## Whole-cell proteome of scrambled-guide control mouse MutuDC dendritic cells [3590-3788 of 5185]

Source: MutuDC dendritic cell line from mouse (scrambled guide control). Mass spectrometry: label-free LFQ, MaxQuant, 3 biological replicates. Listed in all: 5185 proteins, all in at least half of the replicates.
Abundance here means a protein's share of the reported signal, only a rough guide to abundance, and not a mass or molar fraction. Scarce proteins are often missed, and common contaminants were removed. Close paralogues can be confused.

| rank | symbol | name | amount (ppm) | seen in |
| --- | --- | --- | --- | --- |
| 3590 | Tcf20 | Transcription factor 20 | 8.9 | 3/3 |
| 3591 | Dennd10 | DENN domain-containing protein 10 | 8.9 | 3/3 |
| 3592 | Wdr81 | WD repeat-containing protein 81 | 8.9 | 3/3 |
| 3593 | Rcbtb2 | RCC1 and BTB domain-containing protein 2 | 8.8 | 3/3 |
| 3594 | Tnip1 | TNFAIP3-interacting protein 1 | 8.8 | 3/3 |
| 3595 | Mrpl13 | Large ribosomal subunit protein uL13m | 8.8 | 3/3 |
| 3596 | Sephs2 | Selenide, water dikinase 2 | 8.8 | 3/3 |
| 3597 | Marchf5 | E3 ubiquitin-protein ligase MARCHF5 | 8.8 | 3/3 |
| 3598 | Ell | RNA polymerase II elongation factor ELL | 8.8 | 3/3 |
| 3599 | Mindy3 | Ubiquitin carboxyl-terminal hydrolase MINDY-3 | 8.8 | 3/3 |
| 3600 | Nipsnap3b | Protein NipSnap homolog 3B | 8.8 | 3/3 |
| 3601 | Pik3r4 | Phosphoinositide 3-kinase regulatory subunit 4 | 8.8 | 3/3 |
| 3602 | Rbl1 | Retinoblastoma-like protein 1 | 8.7 | 3/3 |
| 3603 | Fhip2a | FHF complex subunit HOOK interacting protein 2A | 8.7 | 3/3 |
| 3604 | Fam76b | Protein FAM76B | 8.7 | 3/3 |
| 3605 | Arid4a | AT-rich interactive domain-containing protein 4A | 8.7 | 3/3 |
| 3606 | Lig3 | DNA ligase 3 | 8.7 | 3/3 |
| 3607 | Cog8 | Conserved oligomeric Golgi complex subunit 8 | 8.6 | 3/3 |
| 3608 | Pdia5 | Protein disulfide-isomerase A5 | 8.6 | 3/3 |
| 3609 | Znf516 | Zinc finger protein 516 | 8.6 | 3/3 |
| 3610 | Scfd2 | Sec1 family domain-containing protein 2 | 8.6 | 3/3 |
| 3611 | Anapc7 | Anaphase-promoting complex subunit 7 | 8.6 | 3/3 |
| 3612 | Gmnn | Geminin | 8.6 | 3/3 |
| 3613 | Eif4enif1 | Eukaryotic translation initiation factor 4E transporter | 8.6 | 3/3 |
| 3614 | Piezo1 | Piezo-type mechanosensitive ion channel component 1 | 8.6 | 3/3 |
| 3615 | Ptges2 | Prostaglandin E synthase 2 | 8.6 | 3/3 |
| 3616 | Clptm1l | Lipid scramblase CLPTM1L | 8.6 | 3/3 |
| 3617 | Kin | DNA/RNA-binding protein KIN17 | 8.6 | 3/3 |
| 3618 | Mavs | Mitochondrial antiviral-signaling protein | 8.6 | 3/3 |
| 3619 | Vps41 | Vacuolar protein sorting-associated protein 41 homolog | 8.6 | 3/3 |
| 3620 | Golim4 | Golgi integral membrane protein 4 | 8.5 | 3/3 |
| 3621 | Wdr41 | WD repeat-containing protein 41 | 8.5 | 3/3 |
| 3622 | Mrpl38 | Large ribosomal subunit protein mL38 | 8.5 | 3/3 |
| 3623 | Stx4 | Syntaxin-4 | 8.5 | 3/3 |
| 3624 | Timm10 | Mitochondrial import inner membrane translocase subunit Tim10 | 8.5 | 3/3 |
| 3625 | Tmbim6 | Bax inhibitor 1 | 8.5 | 3/3 |
| 3626 | Atxn7l3b | Ataxin-7-like protein 3B | 8.5 | 3/3 |
| 3627 | Mrps21 | Small ribosomal subunit protein bS21m | 8.5 | 3/3 |
| 3628 | Rspry1 | RING finger and SPRY domain-containing protein 1 | 8.4 | 3/3 |
| 3629 | Kti12 | Protein KTI12 homolog | 8.4 | 3/3 |
| 3630 | Coq9 | Ubiquinone biosynthesis protein COQ9, mitochondrial | 8.4 | 3/3 |
| 3631 | Tle5 | TLE family member 5 | 8.4 | 3/3 |
| 3632 | Fyttd1 | UAP56-interacting factor | 8.4 | 3/3 |
| 3633 | Ttc5 | Tetratricopeptide repeat protein 5 | 8.4 | 3/3 |
| 3634 | Nktr | NK-tumor recognition protein | 8.4 | 3/3 |
| 3635 | Galns | N-acetylgalactosamine-6-sulfatase | 8.4 | 3/3 |
| 3636 | Washc3 | WASH complex subunit 3 | 8.3 | 3/3 |
| 3637 | Mark3 | MAP/microtubule affinity-regulating kinase 3 | 8.3 | 3/3 |
| 3638 | Vps33a | Vacuolar protein sorting-associated protein 33A | 8.3 | 3/3 |
| 3639 | Mfsd6 | Major facilitator superfamily domain-containing protein 6 | 8.3 | 3/3 |
| 3640 | Slain2 | SLAIN motif-containing protein 2 | 8.3 | 3/3 |
| 3641 | Mlf2 | Myeloid leukemia factor 2 | 8.3 | 3/3 |
| 3642 | Tab2 | TGF-beta-activated kinase 1 and MAP3K7-binding protein 2 | 8.3 | 3/3 |
| 3643 | Hcfc2 | Host cell factor 2 | 8.2 | 3/3 |
| 3644 | Rabl6 | Rab-like protein 6 | 8.2 | 3/3 |
| 3645 | Herpud1 | Homocysteine-responsive endoplasmic reticulum-resident ubiquitin-like domain member 1 protein | 8.2 | 3/3 |
| 3646 | Mrpl53 | Large ribosomal subunit protein mL53 | 8.2 | 3/3 |
| 3647 | Rrp15 | RRP15-like protein | 8.2 | 3/3 |
| 3648 | Gtse1 | G2 and S phase-expressed protein 1 | 8.2 | 3/3 |
| 3649 | Emc10 | ER membrane protein complex subunit 10 | 8.2 | 3/3 |
| 3650 | Trim36 | E3 ubiquitin-protein ligase Trim36 | 8.2 | 3/3 |
| 3651 | Nuf2 | Kinetochore protein Nuf2 | 8.2 | 3/3 |
| 3652 | Znf330 | Zinc finger protein 330 | 8.2 | 3/3 |
| 3653 | Dok1 | Docking protein 1 | 8.1 | 3/3 |
| 3654 | Poglut1 | Protein O-glucosyltransferase 1 | 8.1 | 3/3 |
| 3655 | Polr1e | DNA-directed RNA polymerase I subunit RPA49 | 8.1 | 3/3 |
| 3656 | Uxs1 | UDP-glucuronic acid decarboxylase 1 | 8.1 | 3/3 |
| 3657 | Urod | Uroporphyrinogen decarboxylase | 8.1 | 3/3 |
| 3658 | Elf2 | ETS-related transcription factor Elf-2 | 8.1 | 3/3 |
| 3659 | Cdk5 | Cyclin-dependent kinase 5 | 8.1 | 3/3 |
| 3660 | Clp1 | Polyribonucleotide 5'-hydroxyl-kinase Clp1 | 8.1 | 3/3 |
| 3661 | Guk1 | Guanylate kinase | 8.1 | 3/3 |
| 3662 | Ergic3 | Endoplasmic reticulum-Golgi intermediate compartment protein 3 | 8.1 | 3/3 |
| 3663 | Txnl4a | Thioredoxin-like protein 4A | 8 | 3/3 |
| 3664 | Tpm1 | Tropomyosin alpha-1 chain | 8 | 3/3 |
| 3665 | Zzef1 | Zinc finger ZZ-type and EF-hand domain-containing protein 1 | 8 | 3/3 |
| 3666 | Serhl | Serine hydrolase-like protein | 8 | 3/3 |
| 3667 | Yif1b | Protein YIF1B | 8 | 3/3 |
| 3668 | Slu7 | Pre-mRNA-splicing factor SLU7 | 8 | 3/3 |
| 3669 | Acadsb | Short/branched chain specific acyl-CoA dehydrogenase, mitochondrial | 8 | 3/3 |
| 3670 | Dgcr8 | Microprocessor complex subunit DGCR8 | 8 | 3/3 |
| 3671 | Dnaaf5 | Dynein axonemal assembly factor 5 | 8 | 3/3 |
| 3672 | Tdp2 | Tyrosyl-DNA phosphodiesterase 2 | 8 | 3/3 |
| 3673 | Gtf2h2 | General transcription factor IIH subunit 2 | 8 | 3/3 |
| 3674 | Dicer1 | Endoribonuclease Dicer | 8 | 3/3 |
| 3675 | Rnf126 | E3 ubiquitin-protein ligase RNF126 | 7.9 | 3/3 |
| 3676 | Spart | Spartin | 7.9 | 3/3 |
| 3677 | Polr2d | DNA-directed RNA polymerase II subunit RPB4 | 7.9 | 3/3 |
| 3678 | Sdf4 | 45 kDa calcium-binding protein | 7.9 | 3/3 |
| 3679 | Slc35b2 | Adenosine 3'-phospho 5'-phosphosulfate transporter 1 | 7.9 | 3/3 |
| 3680 | Ube2f | NEDD8-conjugating enzyme UBE2F | 7.9 | 3/3 |
| 3681 | Cept1 | Choline/ethanolaminephosphotransferase 1 | 7.9 | 3/3 |
| 3682 | Cd38 | ADP-ribosyl cyclase/cyclic ADP-ribose hydrolase 1 | 7.9 | 3/3 |
| 3683 | Ecd | Protein ecdysoneless homolog | 7.8 | 3/3 |
| 3684 | Mrrf | Ribosome-recycling factor, mitochondrial | 7.8 | 3/3 |
| 3685 | Smpdl3a | Cyclic GMP-AMP phosphodiesterase SMPDL3A | 7.8 | 3/3 |
| 3686 | Pmm1 | Phosphomannomutase 1 | 7.8 | 3/3 |
| 3687 | Nbn | Nibrin | 7.8 | 3/3 |
| 3688 | Atad5 | ATPase family AAA domain-containing protein 5 | 7.8 | 3/3 |
| 3689 | Snx18 | Sorting nexin-18 | 7.8 | 3/3 |
| 3690 | Sgpp1 | Sphingosine-1-phosphate phosphatase 1 | 7.8 | 3/3 |
| 3691 | Ube3c | Ubiquitin-protein ligase E3C | 7.8 | 3/3 |
| 3692 | Dnajc21 | DnaJ homolog subfamily C member 21 | 7.8 | 3/3 |
| 3693 | Bles03 | UPF0696 protein C11orf68 homolog | 7.8 | 3/3 |
| 3694 | Ggps1 | Geranylgeranyl pyrophosphate synthase | 7.8 | 3/3 |
| 3695 | Ccdc97 | Coiled-coil domain-containing protein 97 | 7.8 | 3/3 |
| 3696 | Ddrgk1 | DDRGK domain-containing protein 1 | 7.8 | 3/3 |
| 3697 | Nol10 | Nucleolar protein 10 | 7.8 | 3/3 |
| 3698 | Ankmy2 | Ankyrin repeat and MYND domain-containing protein 2 | 7.7 | 3/3 |
| 3699 | Sh2b3 | SH2B adapter protein 3 | 7.7 | 3/3 |
| 3700 | Rps19bp1 | Active regulator of SIRT1 | 7.7 | 3/3 |
| 3701 | Shoc2 | Leucine-rich repeat protein SHOC-2 | 7.7 | 3/3 |
| 3702 | Aldh4a1 | Delta-1-pyrroline-5-carboxylate dehydrogenase, mitochondrial | 7.7 | 3/3 |
| 3703 | Agpat1 | 1-acyl-sn-glycerol-3-phosphate acyltransferase alpha | 7.7 | 3/3 |
| 3704 | Imp3 | U3 small nucleolar ribonucleoprotein protein IMP3 | 7.7 | 3/3 |
| 3705 | Hsd17b11 | Estradiol 17-beta-dehydrogenase 11 | 7.7 | 3/3 |
| 3706 | Nadk2 | NAD kinase 2, mitochondrial | 7.7 | 3/3 |
| 3707 | Brap | BRCA1-associated protein | 7.7 | 3/3 |
| 3708 | Glul | Glutamine synthetase | 7.7 | 3/3 |
| 3709 | Ccdc9 | Coiled-coil domain-containing protein 9 | 7.6 | 3/3 |
| 3710 | Sphk2 | Sphingosine kinase 2 | 7.6 | 3/3 |
| 3711 | Bud23 | 18S rRNA (guanine-N(7))-methyltransferase | 7.6 | 3/3 |
| 3712 | Ppm1h | Protein phosphatase 1H | 7.6 | 3/3 |
| 3713 | Haus1 | HAUS augmin-like complex subunit 1 | 7.6 | 3/3 |
| 3714 | Scrn2 | Secernin-2 | 7.6 | 3/3 |
| 3715 | Ptpn12 | Tyrosine-protein phosphatase non-receptor type 12 | 7.6 | 3/3 |
| 3716 | Mtmr6 | Phosphatidylinositol-3,5-bisphosphate 3-phosphatase MTMR6 | 7.6 | 3/3 |
| 3717 | Pik3r6 | Phosphoinositide 3-kinase regulatory subunit 6 | 7.6 | 3/3 |
| 3718 | Med9 | Mediator of RNA polymerase II transcription subunit 9 | 7.6 | 3/3 |
| 3719 | Mrpl24 | Large ribosomal subunit protein uL24m | 7.6 | 3/3 |
| 3720 | Nudt3 | Diphosphoinositol polyphosphate phosphohydrolase 1 | 7.6 | 3/3 |
| 3721 | Znf593 | Zinc finger protein 593 | 7.6 | 3/3 |
| 3722 | Cgnl1 | Cingulin-like protein 1 | 7.6 | 3/3 |
| 3723 | Rab3d | Ras-related protein Rab-3D | 7.6 | 3/3 |
| 3724 | Cutc | Copper homeostasis protein cutC homolog | 7.6 | 3/3 |
| 3725 | Parp2 | Poly [ADP-ribose] polymerase 2 | 7.6 | 3/3 |
| 3726 | Pip5k1c | Phosphatidylinositol 4-phosphate 5-kinase type-1 gamma | 7.6 | 3/3 |
| 3727 | Glipr2 | Golgi-associated plant pathogenesis-related protein 1 | 7.6 | 3/3 |
| 3728 | Mfsd1 | Lysosomal dipeptide transporter MFSD1 | 7.5 | 3/3 |
| 3729 | Psmd10 | 26S proteasome non-ATPase regulatory subunit 10 | 7.5 | 3/3 |
| 3730 | Qtrt1 | Queuine tRNA-ribosyltransferase catalytic subunit 1 | 7.5 | 3/3 |
| 3731 | Ifi204 | Interferon-activable protein 204 | 7.5 | 3/3 |
| 3732 | Traf2 | TNF receptor-associated factor 2 | 7.5 | 3/3 |
| 3733 | Ppp1r12c | Protein phosphatase 1 regulatory subunit 12C | 7.5 | 3/3 |
| 3734 | Acbd5 | Acyl-CoA-binding domain-containing protein 5 | 7.5 | 3/3 |
| 3735 | Slc7a1 | High affinity cationic amino acid transporter 1 | 7.5 | 3/3 |
| 3736 | Ndufa6 | NADH dehydrogenase [ubiquinone] 1 alpha subcomplex subunit 6 | 7.4 | 2/3 |
| 3737 | Plekha1 | Pleckstrin homology domain-containing family A member 1 | 7.4 | 3/3 |
| 3738 | Acsl1 | Long-chain-fatty-acid--CoA ligase 1 | 7.4 | 3/3 |
| 3739 | Frmd8 | FERM domain-containing protein 8 | 7.4 | 3/3 |
| 3740 | Dapk3 | Death-associated protein kinase 3 | 7.4 | 3/3 |
| 3741 | Cox20 | Cytochrome c oxidase assembly protein COX20, mitochondrial | 7.4 | 3/3 |
| 3742 | Ttc4 | Tetratricopeptide repeat protein 4 | 7.4 | 3/3 |
| 3743 | Nab2 | NGFI-A-binding protein 2 | 7.4 | 3/3 |
| 3744 | Wdfy2 | WD repeat and FYVE domain-containing protein 2 | 7.4 | 3/3 |
| 3745 | Rras | Ras-related protein R-Ras | 7.4 | 3/3 |
| 3746 | Bphl | Serine hydrolase BPHL | 7.4 | 3/3 |
| 3747 | Dapk1 | Death-associated protein kinase 1 | 7.4 | 3/3 |
| 3748 | Nubpl | Iron-sulfur cluster transfer protein NUBPL | 7.4 | 3/3 |
| 3749 | Abhd6 | Monoacylglycerol lipase ABHD6 | 7.3 | 3/3 |
| 3750 | Tasor | Protein TASOR | 7.3 | 3/3 |
| 3751 | Fmo5 | Flavin-containing monooxygenase 5 | 7.3 | 3/3 |
| 3752 | Yipf5 | Protein YIPF5 | 7.3 | 3/3 |
| 3753 | Cyp27a1 | Sterol 26-hydroxylase, mitochondrial | 7.3 | 3/3 |
| 3754 | Exoc6 | Exocyst complex component 6 | 7.3 | 3/3 |
| 3755 | Atp7a | Copper-transporting ATPase 1 | 7.3 | 3/3 |
| 3756 | Helz2 | 3'-5' exoribonuclease HELZ2 | 7.3 | 3/3 |
| 3757 | Tmem30a | Cell cycle control protein 50A | 7.3 | 3/3 |
| 3758 | Surf1 | Surfeit locus protein 1 | 7.3 | 3/3 |
| 3759 | Vps37c | Vacuolar protein sorting-associated protein 37C | 7.3 | 3/3 |
| 3760 | Txnrd2 | Thioredoxin reductase 2, mitochondrial | 7.3 | 3/3 |
| 3761 | Nagpa | N-acetylglucosamine-1-phosphodiester alpha-N-acetylglucosaminidase | 7.3 | 3/3 |
| 3762 | Rab24 | Ras-related protein Rab-24 | 7.3 | 3/3 |
| 3763 | Ccnk | Cyclin-K | 7.3 | 3/3 |
| 3764 | Rprd1a | Regulation of nuclear pre-mRNA domain-containing protein 1A | 7.3 | 3/3 |
| 3765 | Cdc34 | Ubiquitin-conjugating enzyme E2 R1 | 7.3 | 3/3 |
| 3766 | Cdca2 | Cell division cycle-associated protein 2 | 7.3 | 3/3 |
| 3767 | Ndrg3 | Protein NDRG3 | 7.3 | 3/3 |
| 3768 | Retreg3 | Reticulophagy regulator 3 | 7.3 | 3/3 |
| 3769 | Mrpl3 | Large ribosomal subunit protein uL3m | 7.2 | 2/3 |
| 3770 | Limk2 | LIM domain kinase 2 | 7.2 | 3/3 |
| 3771 | Rfx1 | MHC class II regulatory factor RFX1 | 7.2 | 3/3 |
| 3772 | Terf2ip | Telomeric repeat-binding factor 2-interacting protein 1 | 7.2 | 3/3 |
| 3773 | Tbc1d13 | TBC1 domain family member 13 | 7.2 | 3/3 |
| 3774 | Mrtfb | Myocardin-related transcription factor B | 7.2 | 3/3 |
| 3775 | Gtf3c2 | General transcription factor 3C polypeptide 2 | 7.2 | 3/3 |
| 3776 | Dnajc24 | DnaJ homolog subfamily C member 24 | 7.2 | 3/3 |
| 3777 | Fundc1 | FUN14 domain-containing protein 1 | 7.2 | 3/3 |
| 3778 | Plekhg3 | Pleckstrin homology domain-containing family G member 3 | 7.2 | 3/3 |
| 3779 | Cdk2ap1/Cdk2ap2 | Cyclin-dependent kinase 2-associated protein 1 | 7.2 | 3/3 |
| 3780 | Yipf4 | Protein YIPF4 | 7.2 | 2/3 |
| 3781 | Sde2 | Splicing regulator SDE2 | 7.2 | 3/3 |
| 3782 | Syf2 | Pre-mRNA-splicing factor SYF2 | 7.2 | 3/3 |
| 3783 | Rngtt | mRNA-capping enzyme | 7.1 | 3/3 |
| 3784 | Pacs2 | Phosphofurin acidic cluster sorting protein 2 | 7.1 | 3/3 |
| 3785 | Sigmar1 | Sigma non-opioid intracellular receptor 1 | 7.1 | 3/3 |
| 3786 | Smyd5 | Protein-lysine N-trimethyltransferase SMYD5 | 7.1 | 3/3 |
| 3787 | Golph3l | Golgi phosphoprotein 3-like | 7.1 | 3/3 |
| 3788 | Gins1 | DNA replication complex GINS protein PSF1 | 7.1 | 3/3 |